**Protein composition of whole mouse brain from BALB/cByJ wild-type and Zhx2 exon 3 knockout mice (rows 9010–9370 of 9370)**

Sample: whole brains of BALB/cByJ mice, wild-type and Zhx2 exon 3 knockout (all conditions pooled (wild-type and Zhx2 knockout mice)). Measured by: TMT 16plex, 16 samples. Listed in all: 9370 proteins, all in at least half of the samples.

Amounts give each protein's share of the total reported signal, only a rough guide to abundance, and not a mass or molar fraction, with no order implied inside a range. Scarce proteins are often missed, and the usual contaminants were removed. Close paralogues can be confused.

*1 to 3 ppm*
Double-stranded RNA-specific editase B2 (Adarb2); Centrosome-associated protein ALMS1 (Alms1); Alpha-amylase 1 (Amy1/Amy2a5); Aldehyde oxidase 3 (Aox3); Androgen receptor (Ar); Cyclic AMP-dependent transcription factor ATF-7 (Atf7); Bone morphogenetic protein 3 (Bmp3); G1/S-specific cyclin-D1 (Ccnd1); Cyclin-D1-binding protein 1 (Ccndbp1); Centrosomal protein of 126 kDa (Cep126); Centrosomal protein of 19 kDa (Cep19); Cell growth regulator with RING finger domain protein 1 (Cgrrf1); Cyclin-dependent kinase 2-interacting protein (Cinp); Cytochrome c oxidase assembly protein COX11, mitochondrial (Cox11); Beta-crystallin A2 (Cryba2); Doublecortin domain-containing protein 2 (Dcdc2); Deformed epidermal autoregulatory factor 1 homolog (Deaf1); Polyprenol dehydrogenase (Dhrsx); DnaJ homolog subfamily C member 4 (Dnajc4); Dipeptidyl peptidase 4 (Dpp4); Ephrin type-B receptor 4 (Ephb4); Protein FAM204A (Fam204a); F-box/WD repeat-containing protein 7 (Fbxw7); Forkhead box protein J2 (Foxj2); FERM domain-containing protein 3 (Frmd3); Galanin peptides (Gal); Growth/differentiation factor 10 (Gdf10); GPN-loop GTPase 3 (Gpn3); Probable G-protein coupled receptor 101 (Gpr101); Uracil nucleotide/cysteinyl leukotriene receptor (Gpr17).
GRAM domain-containing protein 2B (Gramd2b); General transcription factor IIH subunit 3 (Gtf2h3); Glucoside xylosyltransferase 1 (Gxylt1); High mobility group protein HMGI-C (Hmga2); 3-hydroxy-3-methylglutaryl-coenzyme A reductase (Hmgcr); Homologous recombination OB-fold protein (Hrob); Checkpoint protein HUS1 (Hus1); Interferon-induced transmembrane protein 3 (Ifitm3); Interferon-related developmental regulator 2 (Ifrd2); Immunoglobulin kappa chain variable 12-41 (Igkv12-41); Protein inscuteable homolog (Insc); Inositol 1,4,5-triphosphate receptor associated 1 (Irag1); Lysine-specific demethylase 3A (Kdm3a); Centrosomal protein kizuna (Kiz); Kelch-like protein 36 (Klhl36); Ragulator complex protein LAMTOR4 (Lamtor4); Leukocyte receptor cluster member 1 homolog (Leng1); Leucine-rich repeat-containing protein 25 (Lrrc25); Leucine rich adaptor protein 1-like (Lurap1l); Microcephalin (Mcph1); Microspherule protein 1 (Mcrs1); Mediator of RNA polymerase II transcription subunit 13 (Med13); Cyanocobalamin reductase / alkylcobalamin dealkylase (Mmachc); Cobalamin trafficking protein CblD (Mmadhc); Mas-related G-protein coupled receptor member F (Mrgprf); Protein NATD1 (Natd1); Neutrophil cytosol factor 4 (Ncf4); Serine/threonine-protein kinase NIM1 (Nim1k); Neuronal PAS domain-containing protein 2 (Npas2); Neuropeptide Y receptor type 5 (Npy5r).
Nuclear receptor subfamily 1 group D member 1 (Nr1d1); 28S rRNA (cytosine-C(5))-methyltransferase (Nsun5); Netrin-1 (Ntn1); Uridine diphosphate glucose pyrophosphatase NUDT22 (Nudt22); Outer dynein arm-docking complex subunit 4 (Odad4); ORM1-like protein 3 (Ormdl3); OTU domain-containing protein 1 (Otud1); Progestin and adipoQ receptor family member 3 (Paqr3); Membrane progestin receptor beta (Paqr8); PHD finger protein 21B (Phf21b); Piezo-type mechanosensitive ion channel component 1 (Piezo1); Polyamine-modulated factor 1-binding protein 1 (Pmfbp1); DNA polymerase iota (Poli); DNA-directed RNA polymerase I subunit RPA12 (Polr1h); Protein O-mannosyl-transferase 1 (Pomt1); Prolactin (Prl); Proline-rich protein 14 (Prr14); Proline-rich protein 5 (Prr5); Presenilin-1 (Psen1); Apoptosis-associated speck-like protein containing a CARD (Pycard); Uncharacterized protein C2orf72 homolog (Q9CYS6); Uncharacterized protein C8orf76 homolog (Q9D2X8); Nicotinate-nucleotide pyrophosphorylase [carboxylating] (Qprt); Cell cycle checkpoint control protein RAD9A (Rad9a); RNA-binding motif protein, X-linked 2 (Rbmx2); RAB6A-GEF complex partner protein 2 (Rgp1); Regulator of G-protein signaling 16 (Rgs16); Rho-related GTP-binding protein RhoD (Rhod); Ribonuclease 4 (Rnase4); Ribonuclease H2 subunit A (Rnaseh2a).
E3 ubiquitin-protein ligase RNF149 (Rnf149); E3 ubiquitin-protein ligase RNF169 (Rnf169); Active regulator of SIRT1 (Rps19bp1); Arginine/serine-rich protein 1 (Rsrp1); RING1 and YY1-binding protein (Rybp); Sodium channel modifier 1 (Scnm1); Selenoprotein K (Selenok); Semaphorin-3F (Sema3f); SH2B adapter protein 3 (Sh2b3); Mitochondrial glycine transporter (Slc25a38); Adenosine 3'-phospho 5'-phosphosulfate transporter 1 (Slc35b2); Solute carrier family 35 member D3 (Slc35d3); Structure-specific endonuclease subunit SLX4 (Slx4); SPARC-related modular calcium-binding protein 2 (Smoc2); Small muscular protein (Smpx); Gamma-2-syntrophin (Sntg2); 28S rRNA (uridine-N(3))-methyltransferase (Spout1); SPRY domain-containing SOCS box protein 2 (Spsb2); CMP-N-acetylneuraminate-beta-galactosamide-alpha-2,3-sialyltransferase 4 (St3gal4); Type 2 lactosamine alpha-2,3-sialyltransferase (St3gal6); Serine/threonine-protein kinase 17B (Stk17b); Transcriptional adapter 1 (Tada1); Tectonic-1 (Tctn1); Tyrosyl-DNA phosphodiesterase 2 (Tdp2); Tryptase (Tpsab1); Thyrotropin-releasing hormone receptor (Trhr); E3 ubiquitin-protein ligase TRIM13 (Trim13); Transcription termination factor 1 (Ttf1); Ubiquitin carboxyl-terminal hydrolase 28 (Usp28); Ubiquitin carboxyl-terminal hydrolase 36 (Usp36).
Ubiquitin carboxyl-terminal hydrolase 40 (Usp40); Zinc finger CCHC domain-containing protein 2 (Zcchc2); Zinc finger homeobox protein 2 (Zfhx2); Zinc finger protein 60 (Zfp60); Zinc finger protein 92 (Zfp92); Zinc finger protein interacting with ribonucleoprotein K (Zik1); Zinc finger protein 131 (Znf131); Zinc finger protein 277 (Znf277); Zinc finger protein 428 (Znf428); Zinc finger protein 445 (Znf445); Zinc finger protein 467 (Znf467); Zinc finger protein 574 (Znf574); Zinc finger protein 618 (Znf618); Zinc finger protein 711 (Znf711); Zinc finger protein 8 (Znf8).

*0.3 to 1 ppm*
ATP-binding cassette sub-family A member 6 (Abca6); A disintegrin and metalloproteinase with thrombospondin motifs 4 (Adamts4); AF4/FMR2 family member 1 (Aff1); Aryl hydrocarbon receptor (Ahr); AFG2-interacting ribosome maturation factor (Airim); Polyunsaturated fatty acid 5-lipoxygenase (Alox5); APC membrane recruitment protein 1 (Amer1); Ankyrin repeat domain-containing protein 24 (Ankrd24); AP-5 complex subunit beta-1 (Ap5b1); C->U-editing enzyme APOBEC-2 (Apobec2); Rho guanine nucleotide exchange factor 5 (Arhgef5); ADP-ribosylation factor-like protein 6-interacting protein 6 (Arl6ip6).
Ankyrin repeat and SOCS box protein 3 (Asb3); 60 kDa lysophospholipase (Aspg); ATPase family AAA domain-containing protein 2 (Atad2); UDP-GalNAc:beta-1,3-N-acetylgalactosaminyltransferase 1 (B3galnt1); Beta-1,4-galactosyltransferase 4 (B4galt4); Bifunctional apoptosis regulator (Bfar); Bone morphogenetic protein 1 (Bmp1); Complement component C8 alpha chain (C8a); Caspase-2 (Casp2); Caspase-7 (Casp7); E3 ubiquitin-protein ligase Hakai (Cbll1); Coiled-coil domain-containing protein 102A (Ccdc102a).
Coiled-coil domain-containing protein 71 (Ccdc71); Coiled-coil domain-containing protein 8 homolog (Ccdc8); Gastrin/cholecystokinin type B receptor (Cckbr); Cyclin-Q (Ccnq); Cyclin-T2 (Ccnt2); CD5 antigen-like (Cd5l); Cyclin-dependent kinase 4 inhibitor D (Cdkn2d); Protein CEBPZOS (Cebpzos); Centrosomal protein of 164 kDa (Cep164); Complement factor D (Cfd); E3 ubiquitin-protein ligase CHFR (Chfr); Carbohydrate sulfotransferase 1 (Chst1).
CXADR-like membrane protein (Clmp); Battenin (Cln3); Protein cramped-like (Cramp1); Gamma-crystallin B (Crygb/Crygf/Cryge/…); CXXC-type zinc finger protein 5 (Cxxc5); Cytochrome P450 2B9 (Cyp2b9/Cyp2b19); Dolichyl-diphosphooligosaccharide--protein glycosyltransferase subunit DAD1 (Dad1); Probable ATP-dependent RNA helicase DDX49 (Ddx49); ATP-dependent RNA helicase DHX33 (Dhx33); Probable ATP-dependent RNA helicase DHX34 (Dhx34); Probable ATP-dependent RNA helicase DHX40 (Dhx40); Cyclin-D-binding Myb-like transcription factor 1 (Dmtf1).
DnaJ homolog subfamily C member 1 (Dnajc1); Decapping and exoribonuclease protein (Dxo); EF-hand domain-containing protein 1 (Efhc1); Ectonucleoside triphosphate diphosphohydrolase 4 (Entpd4); Endosome-associated-trafficking regulator 1 (Entr1); Transcriptional regulator ERG (Erg); Myelin-associated neurite-outgrowth inhibitor (Fam168b); F-box/WD repeat-containing protein 8 (Fbxw8); Filamin-A-interacting protein 1 (Filip1); Folliculin-interacting protein 2 (Fnip2); Forkhead box protein P2 (Foxp2); FRAS1-related extracellular matrix protein 2 (Frem2).
Growth/differentiation factor 11 (Gdf11); PDZ domain-containing protein GIPC3 (Gipc3); Glycerol kinase 5 (Gk5); Glycosyltransferase 8 domain-containing protein 1 (Glt8d1); GEM-interacting protein (Gmip); EKC/KEOPS complex subunit GON7 (Gon7); G-protein coupled receptor 22 (Gpr22); Melatonin-related receptor (Gpr50); G-protein coupled receptor 62 (Gpr62); Growth factor receptor-bound protein 7 (Grb7); Glutathione S-transferase A1 (Gsta1/Gsta3/Gsta2); HAUS augmin-like complex subunit 3 (Haus3).
Histone deacetylase 7 (Hdac7); Highly divergent homeobox (Hdx); Homeodomain-interacting protein kinase 1 (Hipk1); BLOC-2 complex member HPS5 (Hps5); Heparan-sulfate 6-O-sulfotransferase 3 (Hs6st3); Interferon-induced helicase C domain-containing protein 1 (Ifih1); U3 small nucleolar ribonucleoprotein protein IMP3 (Imp3); INSYN2B protein (Insyn2b); Interleukin-1 receptor-associated kinase-like 2 (Irak2); Interleukin-1 receptor-associated kinase 4 (Irak4); JmjC domain-containing protein 8 (Jmjd8); KAT8 regulatory NSL complex subunit 2 (Kansl2).
Potassium voltage-gated channel subfamily A member 5 (Kcna5); Voltage-gated potassium channel KCNC4 (Kcnc4); ATP-sensitive inward rectifier potassium channel 8 (Kcnj8); Potassium channel subfamily K member 3 (Kcnk3); Lysine-specific demethylase 4B (Kdm4b); Kinesin-like protein KIFC1 (Kifc1); Krueppel-like factor 4 (Klf4/Klf6/Klf7/…); Kelch domain-containing protein 10 (Klhdc10); Leucine-rich melanocyte differentiation-associated protein (Lrmda); Tumor necrosis factor receptor superfamily member 3 (Ltbr); Repressor of RNA polymerase III transcription MAF1 homolog (Maf1); Mitogen-activated protein kinase kinase kinase 2 (Map3k2).
MAP3K12-binding inhibitory protein 1 (Mbip); Membrane-bound transcription factor site-1 protease (Mbtps1); DNA replication licensing factor MCM3 (Mcm3); DNA replication licensing factor MCM4 (Mcm4); Mediator of RNA polymerase II transcription subunit 21 (Med21); Mediator of RNA polymerase II transcription subunit 7 (Med7); Myocyte-specific enhancer factor 2A (Mef2a); Alpha-1,3-mannosyl-glycoprotein 2-beta-N-acetylglucosaminyltransferase (Mgat1); Methylated-DNA--protein-cysteine methyltransferase (Mgmt); MPN domain-containing protein (Mpnd); MRG/MORF4L-binding protein (Mrgbp); Myomesin-1 (Myom1).
Myotilin (Myot); Condensin-2 complex subunit H2 (Ncaph2); Protein NDNF (Ndnf); Protein NPAT (Npat); Neuropeptide Y receptor type 1 (Npy1r); Neurexophilin-3 (Nxph3); 2'-5'-oligoadenylate synthase 1A (Oas1a/Oas1d/Oas1c); Oligodendrocyte transcription factor 2 (Olig2); Ig kappa chain V-VI region J539 (P01679); Papilin (Papln); Protein mono-ADP-ribosyltransferase PARP10 (Parp10); Protein PAXX (Paxx).
Polycomb group RING finger protein 5 (Pcgf5); Pecanex-like protein 2 (Pcnx2); Podoplanin (Pdpn); E3 SUMO-protein ligase PIAS3 (Pias3); Phosphatidylinositol 4,5-bisphosphate 3-kinase catalytic subunit gamma isoform (Pik3cg); Pleckstrin homology domain-containing family A member 8 (Plekha8); Plasmolipin (Pllp); Protein O-glucosyltransferase 3 (Poglut3); DNA polymerase epsilon subunit 4 (Pole4); Protein O-mannosyl-transferase 2 (Pomt2); Tyrosine-protein phosphatase non-receptor type 14 (Ptpn14); PX domain-containing protein 1 (Pxdc1).
GEL complex subunit OPTI (Rab5if); Ras-like protein family member 11B (Rasl11b); CAAX prenyl protease 2 (Rce1); Retinol dehydrogenase 5 (Rdh5); GTP-binding protein REM 1 (Rem1); Reticulophagy regulator 3 (Retreg3); E3 ubiquitin-protein ligase rififylin (Rffl); E3 ubiquitin-protein ligase RNF115 (Rnf115); E3 ubiquitin ligase Rnf157 (Rnf157); E3 ubiquitin-protein ligase RNF6 (Rnf6); Ribosome production factor 1 (Rpf1); SAYSvFN domain-containing protein 1 (Saysd1).
Sodium channel and clathrin linker 1 (Sclt1); Polycomb protein SCMH1 (Scmh1); Selenoprotein N (Selenon); Sentrin-specific protease 1 (Senp1); Serpin A9 (Serpina9); Histone-lysine N-methyltransferase SETDB2 (Setdb2); SUMO-interacting motif-containing protein 1 (Simc1); High affinity copper uptake protein 1 (Slc31a1); Sodium/hydrogen exchanger 9B2 (Slc9b2); Solute carrier organic anion transporter family member 1A6 (Slco1a6/Slco1a4); Small integral membrane protein 1 (Smim1); Sclerostin domain-containing protein 1 (Sostdc1).
Transcription factor SOX-8 (Sox8); Osteopontin (Spp1); Suppressor of fused homolog (Sufu); Transcription factor 12 (Tcf12); Terminal nucleotidyltransferase 4A (Tent4a); Testis-expressed protein 30 (Tex30); Transforming growth factor beta-2 proprotein (Tgfb2); TGF-beta receptor type-2 (Tgfbr2); Metalloproteinase inhibitor 4 (Timp4); Transmembrane 9 superfamily member 1 (Tm9sf1); Transmembrane protein 117 (Tmem117); Transmembrane protein 25 (Tmem25).
Transmembrane protein 51 (Tmem51); Troponin C, skeletal muscle (Tnnc2); E3 ubiquitin-protein ligase Topors (Topors); Protein-tyrosine sulfotransferase 2 (Tpst2); tRNA (cytosine(38)-C(5))-methyltransferase (Trdmt1); Three-prime repair exonuclease 1 (Trex1); Zinc finger protein RFP (Trim27); Tripartite motif-containing protein 72 (Trim72); Twinkle mtDNA helicase (Twnk); UBA-like domain-containing protein 1 (Ubald1); E3 ubiquitin-protein ligase E3D (Ube3d); Vimentin-type intermediate filament-associated coiled-coil protein (Vmac).
V-type immunoglobulin domain-containing suppressor of T-cell activation (Vsir); WD repeat-containing protein 76 (Wdr76); Serine/threonine-protein kinase WNK4 (Wnk4); Sialate:O-sulfotransferase 1 (Wscd1); Zinc finger and BTB domain-containing protein 1 (Zbtb1); Zinc finger protein 646 (Zfp646); Zinc finger protein 329 (Znf329); Zinc finger protein 436 (Znf436); Zinc finger protein 513 (Znf513); Zinc finger protein 516 (Znf516); Zinc finger protein 593 (Znf593); Zinc finger protein 672 (Znf672).
U2 small nuclear ribonucleoprotein auxiliary factor 35 kDa subunit-related protein 2 (Zrsr2).

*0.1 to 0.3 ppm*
AF4/FMR2 family member 3 (Aff3); Sarcoplasmic/endoplasmic reticulum calcium ATPase regulator ARLN (Arln); Chromodomain-helicase-DNA-binding protein 7 (Chd7); DNA fragmentation factor subunit beta (Dffb); Membrane protein FAM174A (Fam174a); Low affinity immunoglobulin gamma Fc region receptor II (Fcgr2); Beta-galactosidase-1-like protein (Glb1l); GDNF-inducible zinc finger protein 1 (Gzf1); Integrin alpha-11 (Itga11); Histone acetyltransferase KAT6B (Kat6b); Lysine-specific demethylase 6B (Kdm6b); Matrilin-2 (Matn2); Methyl-CpG-binding domain protein 5 (Mbd5); tRNA N(3)-cytidine methyltransferase METTL8, mitochondrial (Mettl8); Myelin regulatory factor (Myrf); OTU domain-containing protein 5 (Otud5); Protocadherin-20 (Pcdh20); Proprotein convertase subtilisin/kexin type 5 (Pcsk5); DNA-binding protein REPIN1 (Repin1); E3 ubiquitin-protein ligase RNF19B (Rnf19b).
Semaphorin-3A (Sema3a); Sodium/hydrogen exchanger 3 (Slc9a3); Single-pass membrane and coiled-coil domain-containing protein 3 (Smco3); Suppressor of cytokine signaling 6 (Socs6); Transforming growth factor beta receptor type 3 (Tgfbr3); Vasoactive intestinal polypeptide receptor 2 (Vipr2); XK-related protein 6 (Xkr6); Zinc finger protein 30 (Zfp30); Zinc finger protein 809 (Zfp809); E3 SUMO-protein ligase ZNF451 (Znf451).

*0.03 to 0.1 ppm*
Nephrocystin-3 (Nphp3); Multidrug and toxin extrusion protein 1 (Slc47a1).

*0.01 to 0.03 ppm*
Kelch-like protein 1 (Klhl1).